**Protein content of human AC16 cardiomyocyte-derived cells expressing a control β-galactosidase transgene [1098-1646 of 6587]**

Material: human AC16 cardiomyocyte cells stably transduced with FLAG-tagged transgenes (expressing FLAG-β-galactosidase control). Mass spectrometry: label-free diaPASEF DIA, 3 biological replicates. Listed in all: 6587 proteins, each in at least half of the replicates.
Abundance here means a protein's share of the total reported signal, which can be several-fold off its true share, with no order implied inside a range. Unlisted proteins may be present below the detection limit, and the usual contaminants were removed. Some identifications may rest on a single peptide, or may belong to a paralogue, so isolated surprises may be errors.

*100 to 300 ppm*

| Gene | Description |
| --- | --- |
| AAAS | Aladin |
| AAMP | Angio-associated migratory cell protein |
| ABCD3 | ATP-binding cassette sub-family D member 3 |
| ABRACL | Costars family protein ABRACL |
| ACAD9 | Complex I assembly factor ACAD9, mitochondrial |
| ACO1 | Cytoplasmic aconitate hydratase |
| ACOT13 | Acyl-coenzyme A thioesterase 13 |
| ACYP1 | Acylphosphatase-1 |
| ADD1 | Alpha-adducin |
| ADI1 | Acireductone dioxygenase |
| ADSL | Adenylosuccinate lyase |
| AFG3L2 | Mitochondrial inner membrane m-AAA protease component AFG3L2 |
| AGK | Acylglycerol kinase, mitochondrial |
| AGPS | Alkyldihydroxyacetonephosphate synthase, peroxisomal |
| AHCYL1 | S-adenosylhomocysteine hydrolase-like protein 1 |
| AIMP1 | Aminoacyl tRNA synthase complex-interacting multifunctional protein 1 |
| AK3 | GTP:AMP phosphotransferase AK3, mitochondrial |
| AKR1A1 | Aldo-keto reductase family 1 member A1 |
| ALCAM | CD166 antigen |
| ALDOC | Fructose-bisphosphate aldolase C |
| AP1B1 | AP-1 complex subunit beta-1 |
| AP1G1 | AP-1 complex subunit gamma-1 |
| AP1M1 | AP-1 complex subunit mu-1 |
| AP2S1 | AP-2 complex subunit sigma |
| APEH | Acylamino-acid-releasing enzyme |
| APOL2 | Apolipoprotein L2 |
| ARFGAP1 | ADP-ribosylation factor GTPase-activating protein 1 |
| ARHGAP1 | Rho GTPase-activating protein 1 |
| ARHGAP17 | Rho GTPase-activating protein 17 |
| ARHGEF2 | Rho guanine nucleotide exchange factor 2 |
| ARL1 | ADP-ribosylation factor-like protein 1 |
| ARL2 | ADP-ribosylation factor-like protein 2 |
| ARMC1 | Armadillo repeat-containing protein 1 |
| ARPC5 | Actin-related protein 2/3 complex subunit 5 |
| ATG13 | Autophagy-related protein 13 |
| ATG3 | Ubiquitin-like-conjugating enzyme ATG3 |
| ATP2B1 | Plasma membrane calcium-transporting ATPase 1 |
| ATP6V0D1 | V-type proton ATPase subunit d 1 |
| ATP6V1C1 | V-type proton ATPase subunit C 1 |
| ATP6V1E1 | V-type proton ATPase subunit E 1 |
| ATP6V1H | V-type proton ATPase subunit H |
| ATXN10 | Ataxin-10 |
| BAG3 | BAG family molecular chaperone regulator 3 |
| BAG6 | Large proline-rich protein BAG6 |
| BCCIP | BRCA2 and CDKN1A-interacting protein |
| BCLAF1 | Bcl-2-associated transcription factor 1 |
| BLVRA | Biliverdin reductase A |
| BPNT2 | Golgi-resident adenosine 3',5'-bisphosphate 3'-phosphatase |
| BROX | BRO1 domain-containing protein BROX |
| BTF3 | Transcription factor BTF3 |
| BTF3L4 | Transcription factor BTF3 homolog 4 |
| BZW2 | eIF5-mimic protein 1 |
| C11orf68 | UPF0696 protein C11orf68 |
| CAB39 | Calcium-binding protein 39 |
| CAMK2D | Calcium/calmodulin-dependent protein kinase type II subunit delta |
| CAP2 | Adenylyl cyclase-associated protein 2 |
| CAPN1 | Calpain-1 catalytic subunit |
| CBX3 | Chromobox protein homolog 3 |
| CCAR2 | Cell cycle and apoptosis regulator protein 2 |
| CCDC124 | Coiled-coil domain-containing protein 124 |
| CCDC47 | PAT complex subunit CCDC47 |
| CCNB1 | G2/mitotic-specific cyclin-B1 |
| CD2BP2 | CD2 antigen cytoplasmic tail-binding protein 2 |
| CD99 | CD99 antigen |
| CDC5L | Cell division cycle 5-like protein |
| CDIPT | CDP-diacylglycerol--inositol 3-phosphatidyltransferase |
| CDK4 | Cyclin-dependent kinase 4 |
| CERS2 | Ceramide synthase 2 |
| CHD4 | Chromodomain-helicase-DNA-binding protein 4 |
| CHLSN | Protein cholesin |
| CHMP1B | Charged multivesicular body protein 1b |
| CHMP4B | Charged multivesicular body protein 4b |
| CHP1 | Calcineurin B homologous protein 1 |
| CIP2A | Protein CIP2A |
| CIRBP | Cold-inducible RNA-binding protein |
| CISD2 | CDGSH iron-sulfur domain-containing protein 2 |
| CKB | Creatine kinase B-type |
| CLINT1 | Clathrin interactor 1 |
| CLPP | ATP-dependent Clp protease proteolytic subunit, mitochondrial |
| CLTB | Clathrin light chain B |
| CNOT1 | CCR4-NOT transcription complex subunit 1 |
| COASY | Bifunctional coenzyme A synthase |
| COL6A1 | Collagen alpha-1(VI) chain |
| COMT | Catechol O-methyltransferase |
| COPE | Coatomer subunit epsilon |
| COPS2 | COP9 signalosome complex subunit 2 |
| COPS5 | COP9 signalosome complex subunit 5 |
| COPS8 | COP9 signalosome complex subunit 8 |
| COX17 | Cytochrome c oxidase copper chaperone |
| COX5A | Cytochrome c oxidase subunit 5A, mitochondrial |
| COX5B | Cytochrome c oxidase subunit 5B, mitochondrial |
| CPOX | Oxygen-dependent coproporphyrinogen-III oxidase, mitochondrial |
| CRAT | Carnitine O-acetyltransferase |
| CRK | Adapter molecule crk |
| CRYZ | Quinone oxidoreductase |
| CSNK1A1 | Casein kinase I isoform alpha |
| CSNK2A2 | Casein kinase II subunit alpha' |
| CSRP2 | Cysteine and glycine-rich protein 2 |
| CTBP2 | C-terminal-binding protein 2 |
| CTNNBL1 | Beta-catenin-like protein 1 |
| CTNND1 | Catenin delta-1 |
| CTSA | Lysosomal protective protein |
| CTSZ | Cathepsin Z |
| CUL2 | Cullin-2 |
| CUL4B | Cullin-4B |
| CYC1 | Cytochrome c1, heme protein, mitochondrial |
| CYFIP1 | Cytoplasmic FMR1-interacting protein 1 |
| CZIB | CXXC motif containing zinc binding protein |
| DAP3 | Small ribosomal subunit protein mS29 |
| DARS2 | Aspartate--tRNA ligase, mitochondrial |
| DCTD | Deoxycytidylate deaminase |
| DCTN3 | Dynactin subunit 3 |
| DCXR | L-xylulose reductase |
| DDX23 | Probable ATP-dependent RNA helicase DDX23 |
| DDX39A | ATP-dependent RNA helicase DDX39A |
| DDX42 | ATP-dependent RNA helicase DDX42 |
| DECR1 | 2,4-dienoyl-CoA reductase [(3E)-enoyl-CoA-producing], mitochondrial |
| DENR | Density-regulated protein |
| DHCR7 | 7-dehydrocholesterol reductase |
| DHX16 | Pre-mRNA-splicing factor ATP-dependent RNA helicase DHX16 |
| DIAPH1 | Protein diaphanous homolog 1 |
| DIS3 | Exosome complex exonuclease RRP44 |
| DLAT | Dihydrolipoyllysine-residue acetyltransferase component of pyruvate dehydrogenase complex, mitochondrial |
| DNAJA3 | DnaJ homolog subfamily A member 3, mitochondrial |
| DNAJB11 | DnaJ homolog subfamily B member 11 |
| DNAJB4 | DnaJ homolog subfamily B member 4 |
| DNAJB6 | DnaJ homolog subfamily B member 6 |
| DNAJC7 | DnaJ homolog subfamily C member 7 |
| DNM1L | Dynamin-1-like protein |
| DPP3 | Dipeptidyl peptidase 3 |
| DRAP1 | Dr1-associated corepressor |
| DYNC1LI1 | Cytoplasmic dynein 1 light intermediate chain 1 |
| DYNC2H1 | Cytoplasmic dynein 2 heavy chain 1 |
| ECI2 | Enoyl-CoA delta isomerase 2 |
| ECPAS | Proteasome adapter and scaffold protein ECM29 |
| EFHD2 | EF-hand domain-containing protein D2 |
| EGFR | Epidermal growth factor receptor |
| EHD4 | EH domain-containing protein 4 |
| EIF2A | Eukaryotic translation initiation factor 2A |
| EIF2AK2 | Interferon-induced, double-stranded RNA-activated protein kinase |
| EIF2B1 | Translation initiation factor eIF2B subunit alpha |
| EIF4A2 | Eukaryotic initiation factor 4A-II |
| EIF4E | Eukaryotic translation initiation factor 4E |
| EIF5B | Eukaryotic translation initiation factor 5B |
| ELOVL1 | Very long chain fatty acid elongase 1 |
| EMC2 | ER membrane protein complex subunit 2 |
| EMC7 | Endoplasmic reticulum membrane protein complex subunit 7 |
| EML4 | Echinoderm microtubule-associated protein-like 4 |
| ENAH | Protein enabled homolog |
| ENG | Endoglin |
| ENOPH1 | Enolase-phosphatase E1 |
| ENSA | Alpha-endosulfine |
| ENY2 | Transcription and mRNA export factor ENY2 |
| EPHX1 | Epoxide hydrolase 1 |
| EPS15L1 | Epidermal growth factor receptor substrate 15-like 1 |
| ERBIN | Erbin |
| ERLIN1 | Erlin-1 |
| ERP44 | Endoplasmic reticulum resident protein 44 |
| ETHE1 | Persulfide dioxygenase ETHE1, mitochondrial |
| EXOSC10 | Exosome complex component 10 |
| EXOSC2 | Exosome complex component RRP4 |
| EXOSC3 | Exosome complex component RRP40 |
| EXOSC6 | Exosome complex component MTR3 |
| EXOSC9 | Exosome complex component RRP45 |
| FAF1 | FAS-associated factor 1 |
| FAF2 | FAS-associated factor 2 |
| FAM120A | Constitutive coactivator of PPAR-gamma-like protein 1 |
| FAM162A | Protein FAM162A |
| FAM3C | Protein FAM3C |
| FAM98B | Protein FAM98B |
| FBL | rRNA 2'-O-methyltransferase fibrillarin |
| FDFT1 | Squalene synthase |
| FDXR | NADPH:adrenodoxin oxidoreductase, mitochondrial |
| FHL2 | Four and a half LIM domains protein 2 |
| FKBP8 | Peptidyl-prolyl cis-trans isomerase FKBP8 |
| FLII | Protein flightless-1 homolog |
| FN1 | Fibronectin |
| FUBP3 | Far upstream element-binding protein 3 |
| FXR1 | RNA-binding protein FXR1 |
| G3BP2 | Ras GTPase-activating protein-binding protein 2 |
| GAA | Lysosomal alpha-glucosidase |
| GALK1 | Galactokinase |
| GALNT2 | Polypeptide N-acetylgalactosaminyltransferase 2 |
| GAPVD1 | GTPase-activating protein and VPS9 domain-containing protein 1 |
| GBE1 | 1,4-alpha-glucan-branching enzyme |
| GBF1 | Golgi-specific brefeldin A-resistance guanine nucleotide exchange factor 1 |
| GCLM | Glutamate--cysteine ligase regulatory subunit |
| GET4 | Golgi to ER traffic protein 4 homolog |
| GGCT | Gamma-glutamylcyclotransferase |
| GIGYF2 | GRB10-interacting GYF protein 2 |
| GLG1 | Golgi apparatus protein 1 |
| GNA11 | Guanine nucleotide-binding protein subunit alpha-11 |
| GNAS | Guanine nucleotide-binding protein G(s) subunit alpha isoforms XLas |
| GNG12 | Guanine nucleotide-binding protein G(I)/G(S)/G(O) subunit gamma-12 |
| GNL1 | Guanine nucleotide-binding protein-like 1 |
| GNPDA1 | Glucosamine-6-phosphate deaminase 1 |
| GOLPH3 | Golgi phosphoprotein 3 |
| GOLT1B | Vesicle transport protein GOT1B |
| GPAA1 | GPI-anchor transamidase component GPAA1 |
| GPX1 | Glutathione peroxidase 1 |
| GPX8 | Probable glutathione peroxidase 8 |
| GRB2 | Growth factor receptor-bound protein 2 |
| GRHPR | Glyoxylate reductase/hydroxypyruvate reductase |
| GRSF1 | G-rich sequence factor 1 |
| GSPT1 | Eukaryotic peptide chain release factor GTP-binding subunit ERF3A |
| GSR | Glutathione reductase, mitochondrial |
| GSS | Glutathione synthetase |
| GSTM3 | Glutathione S-transferase Mu 3 |
| GTF2F1 | General transcription factor IIF subunit 1 |
| GTF2F2 | General transcription factor IIF subunit 2 |
| HADH | Hydroxyacyl-coenzyme A dehydrogenase, mitochondrial |
| HCCS | Holocytochrome c-type synthase |
| HCFC1 | Host cell factor 1 |
| HDGFL2 | Hepatoma-derived growth factor-related protein 2 |
| HEATR3 | HEAT repeat-containing protein 3 |
| HEBP1 | Heme-binding protein 1 |
| HEXA | Beta-hexosaminidase subunit alpha |
| HIGD1A | HIG1 domain family member 1A, mitochondrial |
| HMGA1 | High mobility group protein HMG-I/HMG-Y |
| HMGB3 | High mobility group protein B3 |
| HNRNPH2 | Heterogeneous nuclear ribonucleoprotein H2 |
| HNRNPUL1 | Heterogeneous nuclear ribonucleoprotein U-like protein 1 |
| HSPBP1 | Hsp70-binding protein 1 |
| HTATSF1 | 17S U2 SnRNP complex component HTATSF1 |
| IARS2 | Isoleucine--tRNA ligase, mitochondrial |
| IDH3B | Isocitrate dehydrogenase [NAD] subunit beta, mitochondrial |
| IFI16 | Gamma-interferon-inducible protein 16 |
| IFT25 | Intraflagellar transport protein 25 homolog |
| IGF2BP3 | Insulin-like growth factor 2 mRNA-binding protein 3 |
| IGF2R | Cation-independent mannose-6-phosphate receptor |
| ILKAP | Integrin-linked kinase-associated serine/threonine phosphatase 2C |
| IST1 | IST1 homolog |
| ITGA3 | Integrin alpha-3 |
| ITPA | Inosine triphosphate pyrophosphatase |
| IWS1 | Protein IWS1 homolog |
| KIF11 | Kinesin-like protein KIF11 |
| KIFC1 | Kinesin-like protein KIFC1 |
| KPNA3 | Importin subunit alpha-4 |
| KPNA6 | Importin subunit alpha-7 |
| KRT18 | Keratin, type I cytoskeletal 18 |
| LACTB2 | Endoribonuclease LACTB2 |
| LAMC1 | Laminin subunit gamma-1 |
| LAMTOR3 | Ragulator complex protein LAMTOR3 |
| LANCL1 | Glutathione S-transferase LANCL1 |
| LARP4 | La-related protein 4 |
| LETM1 | Mitochondrial proton/calcium exchanger protein |
| LGALS3 | Galectin-3 |
| LPP | Lipoma-preferred partner |
| LRRFIP1 | Leucine-rich repeat flightless-interacting protein 1 |
| LSM14B | Protein LSM14 homolog B |
| LSM2 | U6 snRNA-associated Sm-like protein LSm2 |
| LSM3 | U6 snRNA-associated Sm-like protein LSm3 |
| LSM6 | U6 snRNA-associated Sm-like protein LSm6 |
| LSM8 | U6 snRNA-associated Sm-like protein LSm8 |
| LUC7L | Putative RNA-binding protein Luc7-like 1 |
| MAGOHB | Protein mago nashi homolog 2 |
| MAGT1 | Dolichyl-diphosphooligosaccharide--protein glycosyltransferase subunit MAGT1 |
| MAN2A1 | Alpha-mannosidase 2 |
| MAP2K1 | Dual specificity mitogen-activated protein kinase kinase 1 |
| MAP2K3 | Dual specificity mitogen-activated protein kinase kinase 3 |
| MARCKSL1 | MARCKS-related protein |
| MATR3 | Matrin-3 |
| MAVS | Mitochondrial antiviral-signaling protein |
| ME2 | NAD-dependent malic enzyme, mitochondrial |
| MESD | LRP chaperone MESD |
| MGST1 | Microsomal glutathione S-transferase 1 |
| MGST3 | Glutathione S-transferase 3, mitochondrial |
| MMAB | Corrinoid adenosyltransferase MMAB |
| MMUT | Methylmalonyl-CoA mutase, mitochondrial |
| MOB4 | MOB-like protein phocein |
| MORF4L1 | Mortality factor 4-like protein 1 |
| MRPL15 | Large ribosomal subunit protein uL15m |
| MRPL16 | Large ribosomal subunit protein uL16m |
| MRPL22 | Large ribosomal subunit protein uL22m |
| MRPL39 | Large ribosomal subunit protein mL39 |
| MRPL40 | Large ribosomal subunit protein mL40 |
| MRPL9 | Large ribosomal subunit protein bL9m |
| MRPS22 | Small ribosomal subunit protein mS22 |
| MRPS23 | Small ribosomal subunit protein mS23 |
| MRPS34 | Small ribosomal subunit protein mS34 |
| MRTO4 | mRNA turnover protein 4 homolog |
| MT-ATP6 | ATP synthase F(0) complex subunit a |
| MTCH1 | Mitochondrial carrier homolog 1 |
| MTCH2 | Mitochondrial carrier homolog 2 |
| MTDH | Protein LYRIC |
| MTREX | Exosome RNA helicase MTR4 |
| MVD | Diphosphomevalonate decarboxylase |
| MYH10 | Myosin-10 |
| MYO1C | Unconventional myosin-Ic |
| NAA15 | N-alpha-acetyltransferase 15, NatA auxiliary subunit |
| NAA50 | N-alpha-acetyltransferase 50 |
| NAGK | N-acetyl-D-glucosamine kinase |
| NAPG | Gamma-soluble NSF attachment protein |
| NCAPD2 | Condensin complex subunit 1 |
| NCAPG | Condensin complex subunit 3 |
| NCAPH | Condensin complex subunit 2 |
| NCBP1 | Nuclear cap-binding protein subunit 1 |
| NCLN | BOS complex subunit NCLN |
| NDUFA13 | NADH dehydrogenase [ubiquinone] 1 alpha subcomplex subunit 13 |
| NDUFA5 | NADH dehydrogenase [ubiquinone] 1 alpha subcomplex subunit 5 |
| NDUFA8 | NADH dehydrogenase [ubiquinone] 1 alpha subcomplex subunit 8 |
| NDUFAF2 | NADH dehydrogenase [ubiquinone] 1 alpha subcomplex assembly factor 2 |
| NDUFB3 | NADH dehydrogenase [ubiquinone] 1 beta subcomplex subunit 3 |
| NDUFB4 | NADH dehydrogenase [ubiquinone] 1 beta subcomplex subunit 4 |
| NDUFB6 | NADH dehydrogenase [ubiquinone] 1 beta subcomplex subunit 6 |
| NDUFS1 | NADH-ubiquinone oxidoreductase 75 kDa subunit, mitochondrial |
| NDUFS2 | NADH dehydrogenase [ubiquinone] iron-sulfur protein 2, mitochondrial |
| NDUFS8 | NADH dehydrogenase [ubiquinone] iron-sulfur protein 8, mitochondrial |
| NECAP2 | Adaptin ear-binding coat-associated protein 2 |
| NEK7 | Serine/threonine-protein kinase Nek7 |
| NHERF1 | Na(+)/H(+) exchange regulatory cofactor NHE-RF1 |
| NMT1 | Glycylpeptide N-tetradecanoyltransferase 1 |
| NOMO2 | BOS complex subunit NOMO2 |
| NOP2 | 28S rRNA (cytosine(4447)-C(5))-methyltransferase |
| NOSIP | Nitric oxide synthase-interacting protein |
| NOTCH2 | Neurogenic locus notch homolog protein 2 |
| NPLOC4 | Nuclear protein localization protein 4 homolog |
| NR2F2 | COUP transcription factor 2 |
| NRDC | Nardilysin |
| NSFL1C | NSFL1 cofactor p47 |
| NSUN2 | RNA cytosine C(5)-methyltransferase NSUN2 |
| NUCB1 | Nucleobindin-1 |
| NUDCD1 | NudC domain-containing protein 1 |
| NUP155 | Nuclear pore complex protein Nup155 |
| NUP205 | Nuclear pore complex protein Nup205 |
| NUP214 | Nuclear pore complex protein Nup214 |
| NUP35 | Nucleoporin NUP35 |
| NUP50 | Nuclear pore complex protein Nup50 |
| NUP62 | Nuclear pore glycoprotein p62 |
| NUP88 | Nuclear pore complex protein Nup88 |
| NUP98 | Nuclear pore complex protein Nup98-Nup96 |
| NUTF2 | Nuclear transport factor 2 |
| OGA | Protein O-GlcNAcase |
| OSTF1 | Osteoclast-stimulating factor 1 |
| OTUB1 | Ubiquitin thioesterase OTUB1 |
| OXCT1 | Succinyl-CoA:3-ketoacid coenzyme A transferase 1, mitochondrial |
| PACSIN2 | Protein kinase C and casein kinase substrate in neurons protein 2 |
| PAF1 | RNA polymerase II-associated factor 1 homolog |
| PAIP1 | Polyadenylate-binding protein-interacting protein 1 |
| PALLD | Palladin |
| PALM2AKAP2 | PALM2-AKAP2 fusion protein |
| PBDC1 | Protein PBDC1 |
| PCK2 | Phosphoenolpyruvate carboxykinase [GTP], mitochondrial |
| PCNP | PEST proteolytic signal-containing nuclear protein |
| PCYOX1 | Prenylcysteine oxidase 1 |
| PCYT1A | Choline-phosphate cytidylyltransferase A |
| PDCD10 | Programmed cell death protein 10 |
| PDCD6 | Programmed cell death protein 6 |
| PDLIM7 | PDZ and LIM domain protein 7 |
| PDXDC1 | Pyridoxal-dependent decarboxylase domain-containing protein 1 |
| PDXK | Pyridoxal kinase |
| PELP1 | Proline-, glutamic acid- and leucine-rich protein 1 |
| PEPD | Xaa-Pro dipeptidase |
| PFDN5 | Prefoldin subunit 5 |
| PFDN6 | Prefoldin subunit 6 |
| PFKM | ATP-dependent 6-phosphofructokinase, muscle type |
| PGM2 | Phosphopentomutase |
| PGRMC2 | Membrane-associated progesterone receptor component 2 |
| PICALM | Phosphatidylinositol-binding clathrin assembly protein |
| PIGK | GPI-anchor transamidase |
| PIN4 | Peptidyl-prolyl cis-trans isomerase NIMA-interacting 4 |
| PITPNB | Phosphatidylinositol transfer protein beta isoform |
| PITRM1 | Presequence protease, mitochondrial |
| PLBD2 | Putative phospholipase B-like 2 |
| PMM2 | Phosphomannomutase 2 |
| PMPCA | Mitochondrial-processing peptidase subunit alpha |
| PMPCB | Mitochondrial-processing peptidase subunit beta |
| POLDIP3 | Polymerase delta-interacting protein 3 |
| POLE3 | DNA polymerase epsilon subunit 3 |
| PPA2 | Inorganic pyrophosphatase 2, mitochondrial |
| PPAT | Amidophosphoribosyltransferase |
| PPIL1 | Peptidyl-prolyl cis-trans isomerase-like 1 |
| PPM1A | Protein phosphatase 1A |
| PPME1 | Protein phosphatase methylesterase 1 |
| PPP1R12A | Protein phosphatase 1 regulatory subunit 12A |
| PPP1R7 | Protein phosphatase 1 regulatory subunit 7 |
| PPP3CA | Protein phosphatase 3 catalytic subunit alpha |
| PPP4C | Serine/threonine-protein phosphatase 4 catalytic subunit |
| PREB | Guanine nucleotide-exchange factor SEC12 |
| PRKAA1 | 5'-AMP-activated protein kinase catalytic subunit alpha-1 |
| PRKACA | cAMP-dependent protein kinase catalytic subunit alpha |
| PRKAG1 | 5'-AMP-activated protein kinase subunit gamma-1 |
| PRPF3 | U4/U6 small nuclear ribonucleoprotein Prp3 |
| PRPF31 | U4/U6 small nuclear ribonucleoprotein Prp31 |
| PRPF40A | Pre-mRNA-processing factor 40 homolog A |
| PRPS1 | Ribose-phosphate pyrophosphokinase 1 |
| PRPS2 | Ribose-phosphate pyrophosphokinase 2 |
| PRPSAP2 | Phosphoribosyl pyrophosphate synthase-associated protein 2 |
| PRRC1 | Protein PRRC1 |
| PSMB7 | Proteasome subunit beta type-7 |
| PSMD8 | 26S proteasome non-ATPase regulatory subunit 8 |
| PSMD9 | 26S proteasome non-ATPase regulatory subunit 9 |
| PSME2 | Proteasome activator complex subunit 2 |
| PSMF1 | Proteasome inhibitor PI31 subunit |
| PTGR1 | Prostaglandin reductase 1 |
| PTK7 | Inactive tyrosine-protein kinase 7 |
| PTPN11 | Tyrosine-protein phosphatase non-receptor type 11 |
| PTPN2 | Tyrosine-protein phosphatase non-receptor type 2 |
| PXN | Paxillin |
| PYCR1 | Pyrroline-5-carboxylate reductase 1, mitochondrial |
| PYCR2 | Pyrroline-5-carboxylate reductase 2 |
| QKI | KH domain-containing RNA-binding protein QKI |
| QPCTL | Glutaminyl-peptide cyclotransferase-like protein |
| RAB31 | Ras-related protein Rab-31 |
| RAB32 | Ras-related protein Rab-32 |
| RAB5A | Ras-related protein Rab-5A |
| RAB5B | Ras-related protein Rab-5B |
| RAB8A | Ras-related protein Rab-8A |
| RAD23A | UV excision repair protein RAD23 homolog A |
| RAE1 | mRNA export factor RAE1 |
| RALY | RNA-binding protein Raly |
| RANBP3 | Ran-binding protein 3 |
| RBM14 | RNA-binding protein 14 |
| RBM25 | RNA-binding protein 25 |
| RBM4 | RNA-binding protein 4 |
| RCN2 | Reticulocalbin-2 |
| RDH11 | Retinol dehydrogenase 11 |
| RDX | Radixin |
| REEP5 | Receptor expression-enhancing protein 5 |
| REXO2 | Oligoribonuclease, mitochondrial |
| RFC1 | Replication factor C subunit 1 |
| RFC3 | Replication factor C subunit 3 |
| RMDN3 | Regulator of microtubule dynamics protein 3 |
| RNMT | mRNA cap guanine-N(7) methyltransferase |
| RNPS1 | RNA-binding protein with serine-rich domain 1 |
| RPP38 | Ribonuclease P protein subunit p38 |
| RPRD1B | Regulation of nuclear pre-mRNA domain-containing protein 1B |
| RPS6KA3 | Ribosomal protein S6 kinase alpha-3 |
| RRAS2 | Ras-related protein R-Ras2 |
| RRM1 | Ribonucleoside-diphosphate reductase large subunit |
| RTN3 | Reticulon-3 |
| SACM1L | Phosphatidylinositol-3-phosphatase SAC1 |
| SAE1 | SUMO-activating enzyme subunit 1 |
| SAR1B | Small COPII coat GTPase SAR1B |
| SART1 | U4/U6.U5 tri-snRNP-associated protein 1 |
| SART3 | Spliceosome associated factor 3, U4/U6 recycling protein |
| SBDS | Ribosome maturation protein SBDS |
| SCRN1 | Secernin-1 |
| SDC1 | Syndecan-1 |
| SDCBP | Syntenin-1 |
| SEC13 | Protein SEC13 homolog |
| SEC24C | Protein transport protein Sec24C |
| SEC63 | Translocation protein SEC63 homolog |
| SF3A2 | Splicing factor 3A subunit 2 |
| SF3B4 | Splicing factor 3B subunit 4 |
| SF3B6 | Splicing factor 3B subunit 6 |
| SFXN3 | Sideroflexin-3 |
| SGTA | Small glutamine-rich tetratricopeptide repeat-containing protein alpha |
| SH3BGRL | Adapter SH3BGRL |
| SLC25A13 | Electrogenic aspartate/glutamate antiporter SLC25A13, mitochondrial |
| SLC39A7 | Zinc transporter SLC39A7 |
| SLC7A1 | High affinity cationic amino acid transporter 1 |
| SLIRP | SRA stem-loop-interacting RNA-binding protein, mitochondrial |
| SMAD3 | Mothers against decapentaplegic homolog 3 |
| SMARCC1 | SWI/SNF complex subunit SMARCC1 |
| SMS | Spermine synthase |
| SMU1 | WD40 repeat-containing protein SMU1 |
| SNRNP40 | U5 small nuclear ribonucleoprotein 40 kDa protein |
| SNRPB2 | U2 small nuclear ribonucleoprotein B'' |
| SNU13 | NHP2-like protein 1 |
| SNX1 | Sorting nexin-1 |
| SPCS1 | Signal peptidase complex subunit 1 |
| SRP72 | Signal recognition particle subunit SRP72 |
| SRPK1 | SRSF protein kinase 1 |
| SRPRA | Signal recognition particle receptor subunit alpha |
| SRRM1 | Serine/arginine repetitive matrix protein 1 |
| STAM | Signal transducing adapter molecule 1 |
| STK4 | Serine/threonine-protein kinase 4 |
| STOM | Stomatin |
| STX12 | Syntaxin-12 |
| STX7 | Syntaxin-7 |
| STXBP1 | Syntaxin-binding protein 1 |
| SUCLG1 | Succinate--CoA ligase [ADP/GDP-forming] subunit alpha, mitochondrial |
| SUCLG2 | Succinate--CoA ligase [GDP-forming] subunit beta, mitochondrial |
| SUMF2 | Inactive C-alpha-formylglycine-generating enzyme 2 |
| SUN2 | SUN domain-containing protein 2 |
| TBC1D23 | TBC1 domain family member 23 |
| TBRG4 | FAST kinase domain-containing protein 4 |
| TCEAL3 | Transcription elongation factor A protein-like 3 |
| TCERG1 | Transcription elongation regulator 1 |
| TCOF1 | Treacle protein |
| THEM6 | Protein THEM6 |
| THOP1 | Thimet oligopeptidase |
| THRAP3 | Thyroid hormone receptor-associated protein 3 |
| TIAL1 | Nucleolysin TIAR |
| TIMM23 | Mitochondrial import inner membrane translocase subunit Tim23 |
| TIMM44 | Mitochondrial import inner membrane translocase subunit TIM44 |
| TIPRL | TIP41-like protein |
| TJP2 | Tight junction protein 2 |
| TK1 | Thymidine kinase, cytosolic |
| TMCO1 | Calcium load-activated calcium channel |
| TMED2 | Transmembrane emp24 domain-containing protein 2 |
| TMED4 | Transmembrane emp24 domain-containing protein 4 |
| TMED5 | Transmembrane emp24 domain-containing protein 5 |
| TMED7 | Transmembrane emp24 domain-containing protein 7 |
| TMEM160 | Transmembrane protein 160 |
| TMEM70 | Transmembrane protein 70, mitochondrial |
| TMX3 | Protein disulfide-isomerase TMX3 |
| TNKS1BP1 | 182 kDa tankyrase-1-binding protein |
| TNPO3 | Transportin-3 |
| TOMM22 | Mitochondrial import receptor subunit TOM22 homolog |
| TOMM70 | Mitochondrial import receptor subunit TOM70 |
| TOR1AIP1 | Torsin-1A-interacting protein 1 |
| TP53 | Cellular tumor antigen p53 |
| TPP1 | Tripeptidyl-peptidase 1 |
| TRA2B | Transformer-2 protein homolog beta |
| TRAM1 | Translocating chain-associated membrane protein 1 |
| TRAPPC3 | Trafficking protein particle complex subunit 3 |
| TRIM25 | E3 ubiquitin/ISG15 ligase TRIM25 |
| TRIP13 | Pachytene checkpoint protein 2 homolog |
| TRIP6 | Thyroid receptor-interacting protein 6 |
| TRMT61A | tRNA (adenine(58)-N(1))-methyltransferase catalytic subunit TRMT61A |
| TTC1 | Tetratricopeptide repeat protein 1 |
| TTLL12 | Tubulin--tyrosine ligase-like protein 12 |
| TUBB2A | Tubulin beta-2A chain |
| TUBG1 | Tubulin gamma-1 chain |
| TXLNA | Alpha-taxilin |
| U2SURP | U2 snRNP-associated SURP motif-containing protein |
| UBAP2 | Ubiquitin-associated protein 2 |
| UBAP2L | Ubiquitin-associated protein 2-like |
| UBE2E1 | Ubiquitin-conjugating enzyme E2 E1 |
| UBE2G1 | Ubiquitin-conjugating enzyme E2 G1 |
| UBE2S | Ubiquitin-conjugating enzyme E2 S |
| UBTF | Nucleolar transcription factor 1 |
| UBXN4 | UBX domain-containing protein 4 |
| UCHL1 | Ubiquitin carboxyl-terminal hydrolase isozyme L1 |
| UCHL5 | Ubiquitin carboxyl-terminal hydrolase isozyme L5 |
| UCK2 | Uridine-cytidine kinase 2 |
| UMPS | Uridine 5'-monophosphate synthase |
| UQCR10 | Cytochrome b-c1 complex subunit 9 |
| USP10 | Ubiquitin carboxyl-terminal hydrolase 10 |
| USP11 | Ubiquitin carboxyl-terminal hydrolase 11 |
| USP7 | Ubiquitin carboxyl-terminal hydrolase 7 |
| USP9X | Ubiquitin carboxyl-terminal hydrolase 9X |
| VBP1 | Prefoldin subunit 3 |
| VPS4A | Vacuolar protein sorting-associated protein 4A |
| WARS1 | Tryptophan--tRNA ligase, cytoplasmic |
| WBP2 | WW domain-binding protein 2 |
| WDFY1 | WD repeat and FYVE domain-containing protein 1 |
| WDR18 | WD repeat-containing protein 18 |
| WDR77 | Methylosome protein WDR77 |
| XPOT | Exportin-T |
| XRN2 | 5'-3' exoribonuclease 2 |
| YAP1 | Transcriptional coactivator YAP1 |
| YKT6 | Synaptobrevin homolog YKT6 |
| YTHDF3 | YTH domain-containing family protein 3 |
| ZC3H15 | Zinc finger CCCH domain-containing protein 15 |
| ZMPSTE24 | CAAX prenyl protease 1 homolog |
| ZRANB2 | Zinc finger Ran-binding domain-containing protein 2 |